# SEG2 (Eisosome protein SEG2), Saccharomyces cerevisiae [P34250]

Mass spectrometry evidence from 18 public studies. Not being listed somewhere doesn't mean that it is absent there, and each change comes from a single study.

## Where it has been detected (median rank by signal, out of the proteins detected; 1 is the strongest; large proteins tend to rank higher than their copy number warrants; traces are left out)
* cultured cells  no. 2200 of 3900 (12 studies, middle half 1500 to 2700)

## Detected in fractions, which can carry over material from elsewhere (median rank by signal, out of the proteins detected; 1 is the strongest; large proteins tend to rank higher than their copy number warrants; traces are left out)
* cultured cells, ER membranes, Rtn1 immunoisolation  no. 79 of 1600 (1 study)
* cultured cells, carbonate-washed membranes  no. 330 of 2900 (1 study)
* cultured cells, mitochondria  no. 530 of 2800 (1 study)
* cultured cells, crude membranes  no. 610 of 3500 (1 study)
* cultured cells, chromatin  no. 860 of 4300 (2 studies, 780 to 930)

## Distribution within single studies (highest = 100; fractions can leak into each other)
* fractions of cultured cells: ER membranes, Rtn1 immunoisolation 100, carbonate-washed membranes 18, crude membranes 10, whole 5

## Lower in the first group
* chromatin fraction of alpha-factor G1-arrested Saccharomyces cerevisiae cells | Zeocin vs untreated, in wild-type cells | 2× (n=3)

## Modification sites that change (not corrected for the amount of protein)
* S137 phosphorylation (P34250): Saccharomyces cerevisiae cells grown in SD medium | heat shock vs exponential growth, both untreated | 2× lower (n=3)
* S137 phosphorylation (P34250): Saccharomyces cerevisiae BY4741 cells | starvation vs exponential growth | 2.1× lower (n=2)
* S187 phosphorylation (P34250): Saccharomyces cerevisiae BY4741 cells | starvation vs exponential growth | 1.8× lower (n=2)
* S323 phosphorylation (P34250): Saccharomyces cerevisiae wild-type cells grown in synthetic dextrose complete medium | nitrogen starvation vs exponential growth, wild type | 1.6× higher (n=6)
* S45 phosphorylation (P34250): Saccharomyces cerevisiae BY4741 cells | starvation vs exponential growth | 2.6× lower (n=2)
* S504 phosphorylation (P34250): Saccharomyces cerevisiae cells grown in SD medium | heat shock vs exponential growth, both untreated | 5.4× higher (n=3)
* S507 phosphorylation (P34250): Saccharomyces cerevisiae cells grown in SD medium | heat shock vs exponential growth, both untreated | 5.4× higher (n=3)
* S524 phosphorylation (P34250): Saccharomyces cerevisiae BY4741 cells | starvation vs exponential growth | 2.7× higher (n=2)
* S694 phosphorylation (P34250): Saccharomyces cerevisiae wild-type cells grown in synthetic dextrose complete medium | nitrogen starvation vs exponential growth, wild type | 1.9× lower (n=6)
* S80 phosphorylation (P34250): Saccharomyces cerevisiae BY4741 cells | starvation vs exponential growth | 6.4× lower (n=2)
* S815 phosphorylation (P34250): Saccharomyces cerevisiae wild-type cells grown in synthetic dextrose complete medium | nitrogen starvation vs exponential growth, wild type | 2.6× higher (n=6)
* S866 phosphorylation (P34250): Saccharomyces cerevisiae cells grown in synthetic dextrose complete medium | rapamycin for 1 h vs untreated, in npr1 deletion cells | 1.7× lower (n=3)
* S866 phosphorylation (P34250): Saccharomyces cerevisiae cells grown in SD medium | 8 days of starvation vs exponential growth, both untreated | 12× higher (n=3)
* S866 phosphorylation (P34250): Saccharomyces cerevisiae BY4741 cells | starvation vs exponential growth | 4.4× higher (n=2)
* S870 phosphorylation (P34250): Saccharomyces cerevisiae cells grown in SD medium | 8 days of starvation vs exponential growth, both untreated | 13× higher (n=3)
* S939 phosphorylation (P34250): Saccharomyces cerevisiae cells grown in SD medium | heat shock vs exponential growth, both untreated | 2.4× lower (n=3)
* S973 phosphorylation (P34250): W303 Saccharomyces cerevisiae cells synchronized in G1 with alpha factor and released | nocodazole mitotic arrest (90 min) vs early S-phase (30 min) after release from G1 | 1.8× higher (n=3)
* S973 phosphorylation (P34250): Saccharomyces cerevisiae BY4741 cells | starvation vs exponential growth | 13× lower (n=2)